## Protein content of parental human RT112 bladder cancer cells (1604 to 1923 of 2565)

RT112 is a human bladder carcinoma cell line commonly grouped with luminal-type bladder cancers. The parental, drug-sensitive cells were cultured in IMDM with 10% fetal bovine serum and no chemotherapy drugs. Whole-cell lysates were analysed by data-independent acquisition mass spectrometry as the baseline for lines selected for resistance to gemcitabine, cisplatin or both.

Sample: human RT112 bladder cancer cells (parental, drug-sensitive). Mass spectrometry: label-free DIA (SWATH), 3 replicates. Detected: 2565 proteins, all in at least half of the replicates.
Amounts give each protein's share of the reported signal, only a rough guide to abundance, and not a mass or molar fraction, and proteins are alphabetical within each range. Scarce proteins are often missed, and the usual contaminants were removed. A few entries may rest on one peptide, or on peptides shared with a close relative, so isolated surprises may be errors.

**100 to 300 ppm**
Apoptotic chromatin condensation inducer in the nucleus (ACIN1) [Q9UKV3]; Acyl-coenzyme A thioesterase 11 (ACOT11) [Q8WXI4]; Long-chain-fatty-acid--CoA ligase 1 (ACSL1) [P33121]; Alpha-actinin-1 (ACTN1) [P12814]; Acylphosphatase-1 (ACYP1) [P07311]; Adhesion G protein-coupled receptor E5 (ADGRE5) [P48960]; 2-aminoethanethiol dioxygenase (ADO) [Q96SZ5]; Agrin (AGRN) [O00468]; AH receptor-interacting protein (AIP) [O00170]; Succinate-semialdehyde dehydrogenase, mitochondrial (ALDH5A1) [P51649]; AMP deaminase 2 (AMPD2) [Q01433]; AP-1 complex subunit mu-1 (AP1M1) [Q9BXS5]; AP-1 complex subunit mu-2 (AP1M2) [Q9Y6Q5]; AP-3 complex subunit sigma-1 (AP3S1) [Q92572]; Apolipoprotein E (APOE) [P02649]; ADP-ribosylation factor GTPase-activating protein 1 (ARFGAP1) [Q8N6T3].
ADP-ribosylation factor-like protein 8B (ARL8B) [Q9NVJ2]; Actin-related protein 2/3 complex subunit 3 (ARPC3) [O15145]; Sarcoplasmic/endoplasmic reticulum calcium ATPase 2 (ATP2A2) [P16615]; ATP synthase peripheral stalk subunit d, mitochondrial (ATP5PD) [O75947]; V-type proton ATPase catalytic subunit A (ATP6V1A) [P38606]; V-type proton ATPase subunit B, brain isoform (ATP6V1B2) [P21281]; Beta-2-microglobulin (B2M) [P61769]; BRISC and BRCA1-A complex member 2 (BABAM2) [Q9NXR7]; BAR/IMD domain-containing adapter protein 2-like 1 (BAIAP2L1) [Q9UHR4]; Brain acid soluble protein 1 (BASP1) [P80723]; Bone marrow stromal antigen 2 (BST2) [Q10589]; Calcium-binding protein 39 (CAB39) [Q9Y376]; Calcium-binding protein 39-like (CAB39L) [Q9H9S4]; Caveolin-1 (CAV1) [Q03135]; Carbonyl reductase [NADPH] 3 (CBR3) [O75828]; CD109 antigen (CD109) [Q6YHK3].
CD59 glycoprotein (CD59) [P13987]; Cell division control protein 42 homolog (CDC42) [P60953]; Cyclin-dependent kinase 4 (CDK4) [P11802]; CDK5 regulatory subunit-associated protein 3 (CDK5RAP3) [Q96JB5]; MICOS complex subunit MIC25 (CHCHD6) [Q9BRQ6]; Charged multivesicular body protein 2a (CHMP2A) [O43633]; Probable cytosolic iron-sulfur protein assembly protein CIAO1 (CIAO1) [O76071]; Cytosolic non-specific dipeptidase (CNDP2) [Q96KP4]; CCR4-NOT transcription complex subunit 1 (CNOT1) [A5YKK6]; Protein canopy homolog 2 (CNPY2) [Q9Y2B0]; Protein canopy homolog 3 (CNPY3) [Q9BT09]; Conserved oligomeric Golgi complex subunit 2 (COG2) [Q14746]; Conserved oligomeric Golgi complex subunit 5 (COG5) [Q9UP83]; Collagen alpha-2(IV) chain (COL4A2) [P08572]; Coatomer subunit gamma-2 (COPG2) [Q9UBF2]; Beta-catenin-like protein 1 (CTNNBL1) [Q8WYA6].
Cytochrome b5 (CYB5A) [P00167]; Acyl-CoA-binding protein (DBI) [P07108]; Protein DDI1 homolog 2 (DDI2) [Q5TDH0]; ATP-dependent RNA helicase DDX19A (DDX19A) [Q9NUU7]; Probable ATP-dependent RNA helicase DDX20 (DDX20) [Q9UHI6]; ATP-dependent RNA helicase DDX42 (DDX42) [Q86XP3]; ATP-dependent RNA helicase DDX50 (DDX50) [Q9BQ39]; Differentially expressed in FDCP 6 homolog (DEF6) [Q9H4E7]; Density-regulated protein (DENR) [O43583]; Deoxyribose-phosphate aldolase (DERA) [Q9Y315]; Pre-mRNA-splicing factor ATP-dependent RNA helicase PRP16 (DHX38) [Q92620]; Protein diaphanous homolog 1 (DIAPH1) [O60610]; Exosome complex exonuclease RRP44 (DIS3) [Q9Y2L1]; Dihydrolipoyl dehydrogenase, mitochondrial (DLD) [P09622]; Dihydrolipoyllysine-residue succinyltransferase component of 2-oxoglutarate dehydrogenase complex, mitochondrial (DLST) [P36957]; Dipeptidyl peptidase 9 (DPP9) [Q86TI2].
Dysbindin (DTNBP1) [Q96EV8]; Cytoplasmic dynein 1 light intermediate chain 2 (DYNC1LI2) [O43237]; Dynein light chain Tctex-type 1 (DYNLT1) [P63172]; Epidermal growth factor receptor (EGFR) [P00533]; Eukaryotic translation initiation factor 3 subunit M (EIF3M) [Q7L2H7]; Echinoderm microtubule-associated protein-like 3 (EML3) [Q32P44]; Echinoderm microtubule-associated protein-like 4 (EML4) [Q9HC35]; Alpha-endosulfine (ENSA) [O43768]; ESF1 homolog (ESF1) [Q9H501]; Electron transfer flavoprotein subunit beta (ETFB) [P38117]; Persulfide dioxygenase ETHE1, mitochondrial (ETHE1) [O95571]; Envoplakin (EVPL) [Q92817]; Exocyst complex component 5 (EXOC5) [O00471]; Exosome complex component RRP45 (EXOSC9) [Q06265]; Coagulation factor XIII A chain (F13A1) [P00488]; Protein FAM83B (FAM83B) [Q5T0W9].
F-box only protein 22 (FBXO22) [Q8NEZ5]; Squalene synthase (FDFT1) [P37268]; Four and a half LIM domains protein 2 (FHL2) [Q14192]; Protein flightless-1 homolog (FLII) [Q13045]; Flotillin-2 (FLOT2) [Q14254]; Fragile X messenger ribonucleoprotein 1 (FMR1) [Q06787]; Fibronectin (FN1) [P02751]; Forkhead box protein K1 (FOXK1) [P85037]; pre-rRNA 2'-O-ribose RNA methyltransferase FTSJ3 (FTSJ3) [Q8IY81]; 1,4-alpha-glucan-branching enzyme (GBE1) [Q04446]; Guanylate-binding protein 1 (GBP1) [P32455]; Rab GDP dissociation inhibitor alpha (GDI1) [P31150]; Beta-galactosidase (GLB1) [P16278]; Glycolipid transfer protein (GLTP) [Q9NZD2]; Mannose-1-phosphate guanylyltransferase catalytic subunit beta (GMPPB) [Q9Y5P6]; Guanine nucleotide-binding protein G(I)/G(S)/G(T) subunit beta-2 (GNB2) [P62879].
N-acetylglucosamine-6-sulfatase (GNS) [P15586]; Golgi phosphoprotein 3 (GOLPH3) [Q9H4A6]; Golgi phosphoprotein 3-like (GOLPH3L) [Q9H4A5]; Glycerol-3-phosphate dehydrogenase, mitochondrial (GPD2) [P43304]; Glutathione peroxidase 1 (GPX1) [P07203]; Glycogen synthase kinase-3 alpha (GSK3A) [P49840]; General transcription factor 3C polypeptide 4 (GTF3C4) [Q9UKN8]; Trifunctional enzyme subunit alpha, mitochondrial (HADHA) [P40939]; Holocytochrome c-type synthase (HCCS) [P53701]; Histone deacetylase 1 (HDAC1) [Q13547]; Huntingtin-interacting protein 1-related protein (HIP1R) [O75146]; Hexokinase-2 (HK2) [P52789]; Protein Hook homolog 2 (HOOK2) [Q96ED9]; Heterochromatin protein 1-binding protein 3 (HP1BP3) [Q5SSJ5]; Interferon regulatory factor 6 (IRF6) [O14896]; Isochorismatase domain-containing protein 1 (ISOC1) [Q96CN7].
Integrin alpha-V (ITGAV) [P06756]; Integrin beta-4 (ITGB4) [P16144]; Lysine-specific histone demethylase 1A (KDM1A) [O60341]; Kinesin light chain 4 (KLC4) [Q9NSK0]; Kelch domain-containing protein 7B (KLHDC7B) [Q96G42]; Importin subunit alpha-5 (KPNA1) [P52294]; Kynurenine--oxoglutarate transaminase 3 (KYAT3) [Q6YP21]; Serine beta-lactamase-like protein LACTB, mitochondrial (LACTB) [P83111]; Laminin subunit alpha-4 (LAMA4) [Q16363]; LEM domain-containing protein 2 (LEMD2) [Q8NC56]; LIM and calponin homology domains-containing protein 1 (LIMCH1) [Q9UPQ0]; Lethal(2) giant larvae protein homolog 1 (LLGL1) [Q15334]; Leucine-rich PPR motif-containing protein, mitochondrial (LRPPRC) [P42704]; U6 snRNA-associated Sm-like protein LSm8 (LSM8) [O95777]; Complex III assembly factor LYRM7 (LYRM7) [Q5U5X0]; MTOR-associated protein MEAK7 (MEAK7) [Q6P9B6].
Mediator of RNA polymerase II transcription subunit 1 (MED1) [Q15648]; Alpha-1,3-mannosyl-glycoprotein 2-beta-N-acetylglucosaminyltransferase (MGAT1) [P26572]; Mitotic interactor and substrate of PLK1 (MISP) [Q8IVT2]; Protein MIX23 (MIX23) [Q4VC31]; Corrinoid adenosyltransferase MMAB (MMAB) [Q96EY8]; Mannosyl-oligosaccharide glucosidase (MOGS) [Q13724]; Myosin phosphatase Rho-interacting protein (MPRIP) [Q6WCQ1]; Methylthioribose-1-phosphate isomerase (MRI1) [Q9BV20]; Large ribosomal subunit protein bL12m (MRPL12) [P52815]; Large ribosomal subunit protein mL37 (MRPL37) [Q9BZE1]; Large ribosomal subunit protein mL49 (MRPL49) [Q13405]; Small ribosomal subunit protein uS7m (MRPS7) [Q9Y2R9]; Cytochrome c oxidase subunit 2 (MT-CO2) [P00403]; Metastasis-associated protein MTA2 (MTA2) [O94776]; Myosin light chain kinase, smooth muscle (MYLK) [Q15746]; Unconventional myosin-VI (MYO6) [Q9UM54].
Myoferlin (MYOF) [Q9NZM1]; N-alpha-acetyltransferase 25, NatB auxiliary subunit (NAA25) [Q14CX7]; Alpha-N-acetylgalactosaminidase (NAGA) [P17050]; Alpha-soluble NSF attachment protein (NAPA) [P54920]; Gamma-soluble NSF attachment protein (NAPG) [Q99747]; RNA cytidine acetyltransferase (NAT10) [Q9H0A0]; Nibrin (NBN) [O60934]; Nuclear receptor coactivator 5 (NCOA5) [Q9HCD5]; Protein NDRG1 (NDRG1) [Q92597]; NADH dehydrogenase [ubiquinone] iron-sulfur protein 3, mitochondrial (NDUFS3) [O75489]; NADH dehydrogenase [ubiquinone] iron-sulfur protein 7, mitochondrial (NDUFS7) [O75251]; NADH dehydrogenase [ubiquinone] iron-sulfur protein 8, mitochondrial (NDUFS8) [O00217]; Negative elongation factor B (NELFB) [Q8WX92]; Protein Niban 2 (NIBAN2) [Q96TA1]; Protein NipSnap homolog 2 (NIPSNAP2) [O75323]; Neurolysin, mitochondrial (NLN) [Q9BYT8].
60S ribosomal export protein NMD3 (NMD3) [Q96D46]; Nucleolar protein 58 (NOP58) [Q9Y2X3]; Cytosolic Fe-S cluster assembly factor NUBP1 (NUBP1) [P53384]; NudC domain-containing protein 1 (NUDCD1) [Q96RS6]; Bis(5'-nucleosyl)-tetraphosphatase [asymmetrical] (NUDT2) [P50583]; Diphosphoinositol polyphosphate phosphohydrolase 2 (NUDT4) [Q9NZJ9]; Nuclear mitotic apparatus protein 1 (NUMA1) [Q14980]; Nuclear pore complex protein Nup107 (NUP107) [P57740]; Nuclear pore complex protein Nup133 (NUP133) [Q8WUM0]; Nucleoporin p54 (NUP54) [Q7Z3B4]; Nuclear RNA export factor 1 (NXF1) [Q9UBU9]; 2'-5'-oligoadenylate synthase 3 (OAS3) [Q9Y6K5]; UDP-N-acetylglucosamine--peptide N-acetylglucosaminyltransferase 110 kDa subunit (OGT) [O15294]; Ubiquitin thioesterase OTUB1 (OTUB1) [Q96FW1]; PRKC apoptosis WT1 regulator protein (PAWR) [Q96IZ0]; Pericentriolar material 1 protein (PCM1) [Q15154].
PDZ and LIM domain protein 2 (PDLIM2) [Q96JY6]; PDZ and LIM domain protein 7 (PDLIM7) [Q9NR12]; GPI-anchor transamidase component PIGT (PIGT) [Q969N2]; Phosphatidylinositol transfer protein beta isoform (PITPNB) [P48739]; Plakophilin-2 (PKP2) [Q99959]; Phospholipase A-2-activating protein (PLAA) [Q9Y263]; Protein PML (PML) [P29590]; Podocalyxin (PODXL) [O00592]; DNA-directed RNA polymerase II subunit RPB2 (POLR2B) [P30876]; Amidophosphoribosyltransferase (PPAT) [Q06203]; Liprin-alpha-1 (PPFIA1) [Q13136]; Peptidyl-prolyl cis-trans isomerase G (PPIG) [Q13427]; Periplakin (PPL) [O60437]; Protein phosphatase 1F (PPM1F) [P49593]; U4/U6 small nuclear ribonucleoprotein Prp3 (PRPF3) [O43395]; Ribose-phosphate pyrophosphokinase 1 (PRPS1) [P60891].
Protein PRRC2A (PRRC2A) [P48634]; Protein PRRC2C (PRRC2C) [Q9Y520]; Phosphoserine aminotransferase (PSAT1) [Q9Y617]; Proteasome subunit beta type-1 (PSMB1) [P20618]; 26S proteasome non-ATPase regulatory subunit 6 (PSMD6) [Q15008]; Serine/threonine-protein phosphatase 2A activator (PTPA) [Q15257]; Tyrosine-protein phosphatase non-receptor type 11 (PTPN11) [Q06124]; Transcriptional regulator protein Pur-beta (PURB) [Q96QR8]; Glycogen phosphorylase, brain form (PYGB) [P11216]; Partner of Y14 and mago (PYM1) [Q9BRP8]; Ras-related protein Rab-21 (RAB21) [Q9UL25]; DNA repair protein RAD50 (RAD50) [Q92878]; Splicing factor 45 (RBM17) [Q96I25]; RNA-binding protein 25 (RBM25) [P49756]; RNA-binding protein 27 (RBM27) [Q9P2N5]; RNA-binding protein 4B (RBM4B) [Q9BQ04].
Replication factor C subunit 5 (RFC5) [P40937]; GTP-binding protein Rheb (RHEB) [Q15382]; Chaperone Ric-8A (RIC8A) [Q9NPQ8]; Antiviral innate immune response receptor RIG-I (RIGI) [O95786]; E3 ubiquitin-protein ligase RNF213 (RNF213) [Q63HN8]; E3 ubiquitin-protein ligase BRE1B (RNF40) [O75150]; Replication protein A 14 kDa subunit (RPA3) [P35244]; Ribulose-phosphate 3-epimerase (RPE) [Q96AT9]; Small ribosomal subunit protein eS21 (RPS21) [P63220]; Ribosome-binding protein 1 (RRBP1) [Q9P2E9]; Ribonucleoside-diphosphate reductase large subunit (RRM1) [P23921]; U3 small nucleolar RNA-interacting protein 2 (RRP9) [O43818]; RUN and FYVE domain-containing protein 1 (RUFY1) [Q96T51]; Sterile alpha motif domain-containing protein 9 (SAMD9) [Q5K651]; Deoxynucleoside triphosphate triphosphohydrolase SAMHD1 (SAMHD1) [Q9Y3Z3]; U4/U6.U5 tri-snRNP-associated protein 1 (SART1) [O43290].
Sciellin (SCEL) [O95171]; Sec1 family domain-containing protein 1 (SCFD1) [Q8WVM8]; Sterol carrier protein 2 (SCP2) [P22307]; 45 kDa calcium-binding protein (SDF4) [Q9BRK5]; Protein SEC13 homolog (SEC13) [P55735]; Protein transport protein Sec24A (SEC24A) [O95486]; Protein transport protein Sec31A (SEC31A) [O94979]; Septin-11 (SEPTIN11) [Q9NVA2]; Sideroflexin-1 (SFXN1) [Q9H9B4]; Solute carrier family 12 member 2 (SLC12A2) [P55011]; ADP/ATP translocase 3 (SLC25A6) [P12236]; Large neutral amino acids transporter small subunit 1 (SLC7A5) [Q01650]; SRA stem-loop-interacting RNA-binding protein, mitochondrial (SLIRP) [Q9GZT3]; Structural maintenance of chromosomes protein 3 (SMC3) [Q9UQE7]; WD40 repeat-containing protein SMU1 (SMU1) [Q2TAY7]; Sorting nexin-1 (SNX1) [Q13596].
Sorting nexin-17 (SNX17) [Q15036]; Sorting nexin-2 (SNX2) [O60749]; Sorting nexin-27 (SNX27) [Q96L92]; Transcription factor Sp1 (SP1) [P08047]; Kunitz-type protease inhibitor 1 (SPINT1) [O43278]; Sepiapterin reductase (SPR) [P35270]; Serine palmitoyltransferase 2 (SPTLC2) [O15270]; SRSF protein kinase 1 (SRPK1) [Q96SB4]; Serine/arginine repetitive matrix protein 1 (SRRM1) [Q8IYB3]; Translocon-associated protein subunit delta (SSR4) [P51571]; Stomatin-like protein 2, mitochondrial (STOML2) [Q9UJZ1]; Syntaxin-6 (STX6) [O43752]; Syntaxin-7 (STX7) [O15400]; Syntaxin-binding protein 2 (STXBP2) [Q15833]; Transcription elongation factor SPT5 (SUPT5H) [O00267]; Synapse-associated protein 1 (SYAP1) [Q96A49].
Synaptogyrin-1 (SYNGR1) [O43759]; Tumor-associated calcium signal transducer 2 (TACSTD2) [P09758]; Treacle protein (TCOF1) [Q13428]; Telomeric repeat-binding factor 2-interacting protein 1 (TERF2IP) [Q9NYB0]; Transcription factor A, mitochondrial (TFAM) [Q00059]; THUMP domain-containing protein 1 (THUMPD1) [Q9NXG2]; Nucleolysin TIAR (TIAL1) [Q01085]; Fructose-2,6-bisphosphatase TIGAR (TIGAR) [Q9NQ88]; Metalloproteinase inhibitor 3 (TIMP3) [P35625]; Putative divalent cation/proton antiporter TMEM165 (TMEM165) [Q9HC07]; Tropomyosin alpha-1 chain (TPM1) [P09493]; Tripeptidyl-peptidase 1 (TPP1) [O14773]; Tumor susceptibility gene 101 protein (TSG101) [Q99816]; Gamma-tubulin complex component 2 (TUBGCP2) [Q9BSJ2]; Ubiquitin-like modifier-activating enzyme 6 (UBA6) [A0AVT1]; Ubiquitin-associated protein 2 (UBAP2) [Q5T6F2].
Ubiquitin-conjugating enzyme E2 B (UBE2B) [P63146]; Ubiquitin-conjugating enzyme E2 H (UBE2H) [P62256]; Ubiquitin-conjugating enzyme E2 Z (UBE2Z) [Q9H832]; Ubiquitin-protein ligase E3A (UBE3A) [Q05086]; Uridine 5'-monophosphate synthase (UMPS) [P11172]; Ubiquitin carboxyl-terminal hydrolase 15 (USP15) [Q9Y4E8]; Protein UXT (UXT) [Q9UBK9]; Non-selective voltage-gated ion channel VDAC2 (VDAC2) [P45880]; Vimentin (VIM) [P08670]; Vacuolar protein sorting-associated protein 16 homolog (VPS16) [Q9H269]; Vacuolar protein-sorting-associated protein 36 (VPS36) [Q86VN1]; Vacuolar protein sorting-associated protein 4B (VPS4B) [O75351]; Vacuolar protein sorting-associated protein 51 homolog (VPS51) [Q9UID3]; Actin nucleation-promoting factor WASL (WASL) [O00401]; pre-mRNA 3' end processing protein WDR33 (WDR33) [Q9C0J8]; WD repeat-containing protein 5 (WDR5) [P61964].
WAS/WASL-interacting protein family member 2 (WIPF2) [Q8TF74]; Exportin-7 (XPO7) [Q9UIA9]; Exportin-T (XPOT) [O43592]; DNA repair protein XRCC1 (XRCC1) [P18887].

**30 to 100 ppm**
A-kinase anchor protein 8-like (AKAP8L) [Q9ULX6]; Delta-1-pyrroline-5-carboxylate dehydrogenase, mitochondrial (ALDH4A1) [P30038]; AP-2 complex subunit alpha-1 (AP2A1) [O95782]; Argininosuccinate lyase (ASL) [P04424]; Bystin (BYSL) [Q13895]; Cleavage and polyadenylation specificity factor subunit 2 (CPSF2) [Q9P2I0]; Beta/gamma crystallin domain-containing protein 1 (CRYBG1) [Q9Y4K1]; Eukaryotic translation initiation factor 2 subunit 3 (EIF2S3) [P41091]; Electron transfer flavoprotein subunit alpha, mitochondrial (ETFA) [P13804]; Lipoma-preferred partner (LPP) [Q93052]; Cation-dependent mannose-6-phosphate receptor (M6PR) [P20645]; Methylcrotonoyl-CoA carboxylase beta chain, mitochondrial (MCCC2) [Q9HCC0]; Small ribosomal subunit protein mS23 (MRPS23) [Q9Y3D9]; Monofunctional C1-tetrahydrofolate synthase, mitochondrial (MTHFD1L) [Q6UB35]; NADH dehydrogenase [ubiquinone] iron-sulfur protein 2, mitochondrial (NDUFS2) [O75306]; Nucleolar protein 3 (NOL3) [O60936]; Nuclear pore complex protein Nup205 (NUP205) [Q92621]; Alpha-parvin (PARVA) [Q9NVD7]; Protein PAXX (PAXX) [Q9BUH6]; Polymerase delta-interacting protein 3 (POLDIP3) [Q9BY77]; Serine/threonine-protein phosphatase 2A catalytic subunit beta isoform (PPP2CB) [P62714]; Interferon-inducible double-stranded RNA-dependent protein kinase activator A (PRKRA) [O75569]; UV excision repair protein RAD23 homolog A (RAD23A) [P54725]; RNA-binding protein RO60 (RO60) [P10155]; Synaptosomal-associated protein 23 (SNAP23) [O00161]; Thyroid receptor-interacting protein 6 (TRIP6) [Q15654].
Translin (TSN) [Q15631]; Ubiquitin recognition factor in ER-associated degradation protein 1 (UFD1) [Q92890].